Dnmbp, Dynamin-binding protein in Mus musculus

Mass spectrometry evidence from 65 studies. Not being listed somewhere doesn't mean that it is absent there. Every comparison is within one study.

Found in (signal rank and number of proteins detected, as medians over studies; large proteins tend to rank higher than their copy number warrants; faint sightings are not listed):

• posterior presomitic mesoderm	rank 1800 of 7400 (1 study)
• lens fiber cells	rank 1100 of 2300 (1 study)
• induced regulatory T cells	rank 1500 of 3800 (1 study)
• liver endothelial cells	rank 1800 of 4100 (1 study)
• anterior presomitic mesoderm	rank 2800 of 7500 (1 study)
• quadriceps muscle	rank 2100 of 4000 (1 study)
• fetal liver HSPCs	rank 2000 of 3300 (1 study)
• liver sinusoidal endothelial cells	rank 2800 of 6500 (1 study)
• NIH-3T3 cells	rank 2900 of 6800 (1 study)
• lens	rank 2000 of 3100 (2 studies, 1800 to 2100)
• somites	rank 3100 of 7500 (1 study)
• glomeruli	rank 4000 of 9700 (1 study)
• fibroblasts	rank 3900 of 7900 (1 study)
• bone marrow neutrophils	rank 2900 of 4200 (1 study)
• brown adipose tissue	rank 3300 of 5300 (1 study)
• mIMCD3 cells	rank 3400 of 5400 (1 study)
• Ba/F3 cells	rank 3300 of 4900 (1 study)
• bone marrow-derived macrophages	rank 4300 of 8000 (2 studies, 3000 to 5600)
• colon epithelial cells	rank 4100 of 6800 (3 studies, 2600 to 4600)
• embryo head	rank 4300 of 7400 (1 study)
• bone marrow inflammatory monocytes	rank 4200 of 6700 (1 study)
• kidney	rank 4700 of 8200 (3 studies, 4000 to 6400)
• embryonic fibroblasts	rank 4700 of 8000 (4 studies, 3700 to 5600)
• B cells	rank 4600 of 7500 (1 study)
• IMG microglial cells	rank 4700 of 7700 (2 studies, 4700 to 4800)
• podocytes	rank 4600 of 7400 (1 study)
• testis	rank 4900 of 7800 (4 studies, 1500 to 6100)
• MutuDC cells	rank 4500 of 6400 (1 study)
• colon	rank 5500 of 9400 (2 studies, 4900 to 6100)
• lung	rank 5400 of 9100 (2 studies, 4400 to 6500)
• liver	rank 5300 of 8600 (6 studies, 1300 to 6500)
• blood progenitor cells	rank 5400 of 8300 (1 study)
• striatum	rank 6000 of 8800 (1 study)

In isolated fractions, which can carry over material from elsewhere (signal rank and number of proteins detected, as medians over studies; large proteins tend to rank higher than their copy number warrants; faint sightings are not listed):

• bone marrow, cytoplasm	rank 1600 of 8000 (1 study)

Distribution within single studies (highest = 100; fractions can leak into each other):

• posterior presomitic mesoderm 100, anterior presomitic mesoderm 44, somites 32
• fractions of 4T1 cells: blebbisomes 100, small extracellular vesicles 90, large extracellular vesicles 75, 2800 g pellet 57, down to motile vesicles 9

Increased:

• splenic follicular B cells from mice, sorted and activated in culture with anti-IgM and IL-4 for 24 h; Myc knockout vs control: 2.2x (n=3)
• primary CD4+ T cells from mice transduced with a Foxk1 vector vs primary CD4+ T cells from mice transduced with an empty vector; FOXK1 overexpression vs empty vector, both activated with CD3/CD28 for 48 h: 1.8x (n=4)
• mouse EPP2 pancreatic cancer cells with doxycycline-induced Cas9; Ctu1 knockout vs control, both with 50 nM rapamycin: 1.5x (n=5)
• mouse EPP2 pancreatic cancer cells with doxycycline-induced Cas9; 50 nM rapamycin (40 h) vs DMSO in Ctu1 knockout cells: 1.5x (n=5)
• mouse kidney medullary (KM) cells; ethanol vs untreated, in Bbs4 knockout cells: quantified only in Bbs4 KO EtOH (n=3)
• mouse NIH-3T3 fibroblasts; valinomycin with oleic acid vs valinomycin alone: quantified only in Valinomycin + oleic acid (n=3)
• RAW264.7-Dox-Cas9 mouse macrophage cells with Cas9 induced by doxycycline; Psmb7 knockout vs ROSA control knockout, untreated: 1.6x (n=3)
• RAW264.7-Dox-Cas9 mouse macrophage cells with Cas9 induced by doxycycline; Psmb7 knockout vs ROSA control knockout, both stimulated with LPS: 1.5x (n=3)

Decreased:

• C2C12 mouse myoblast cell lysates; Igf2 GGCT motif deletion vs wild type: 1.7x
• primary CD4+ T cells from mice transduced with an empty vector; CD3/CD28 activation for 48 h vs non-stimulated, empty vector: 2.1x (n=4)
• EpCAM+ colonic epithelial cells sorted from distal colon of C57BL/6 mice; wild-type C. rodentium-attached cells (6 dpi) vs uninfected: 1.8x (n=3)
• EpCAM+ colonic epithelial cells sorted from distal colon of C57BL/6 mice; CRM12 C. rodentium-attached cells (6 dpi) vs uninfected: 1.7x (n=3)
• mouse embryonic fibroblasts and early iPSC colonies during reprogramming with Yamanaka factors; CYLD-deficient vs wild-type, day 3 of reprogramming: 3.1x (n=3)
• mouse embryonic fibroblasts and early iPSC colonies during reprogramming with Yamanaka factors; CYLD-deficient vs wild-type, day 4 of reprogramming: 2.6x (n=3)
• mouse embryonic fibroblasts and early iPSC colonies during reprogramming with Yamanaka factors; day 3 vs day 0 of reprogramming, CYLD-deficient: 1.7x (n=3)
• kidney of C57BL/6J mice; 4 weeks vs 1 week of age: 1.9x (n=10)
• whole lenses of postnatal day 1 C57BL/6J mice; K6W-Ub transgenic vs wild type, at postnatal day 1: 1.3x (n=3)
• livers of adult female mice after 24 h fasting; hepatocyte Tsc1 knockout with RagA GTP vs wild type: 1.4x (n=4)
• cultured primary mouse mast cells; IgE, IL-4 and IL-33 vs untreated: 1.7x (n=4)
• sorted male germ cells from mouse testis; zygotene vs leptotene spermatocytes: 1.9x (n=3)

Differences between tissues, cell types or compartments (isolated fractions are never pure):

• extracellular vesicles from mouse 4T1 breast cancer cells; MoVes vs small EVs: 8.8x lower (n=3)
• extracellular vesicles from mouse 4T1 breast cancer cells; MoVes vs large EVs: 8.8x lower (n=3)

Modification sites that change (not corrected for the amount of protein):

• S384 phosphorylation (Q6TXD4): mouse Ba/F3 pro-B cells expressing JAK2 V617F; Ybx1 shRNA knockdown vs non-targeting shRNA: 1.6x lower (n=4)
• S480 phosphorylation (Q6TXD4): mouse Ba/F3 pro-B cells expressing JAK2; JAK2 V617F vs wild-type JAK2, both untreated: 1.6x lower (n=4)
• S480 phosphorylation (Q6TXD4): mouse Ba/F3 pro-B cells expressing JAK2; ruxolitinib and EPO vs EPO alone, wild-type JAK2: 2.7x lower (n=4)
• S480 phosphorylation (Q6TXD4): mouse NIH3T3 cell clones stably expressing human Erk1; day 3 vs day 1 after plating, Erk1 R84H: 2.5x lower (n=3)
• T616 phosphorylation (Q6TXD4): 3T3-L1 adipocytes differentiated in culture from fibroblasts; BCNU and auranofin (2 h) vs untreated, both without insulin: 2x lower (n=4)
• T616 phosphorylation (Q6TXD4): mouse 3T3-L1 adipocytes differentiated in culture; dexamethasone vs untreated, both unstimulated: 2.1x lower (n=4)
• T616 phosphorylation (Q6TXD4): mouse Ba/F3 pro-B cells expressing JAK2; JAK2 V617F vs wild-type JAK2, both untreated: 2.4x lower (n=4)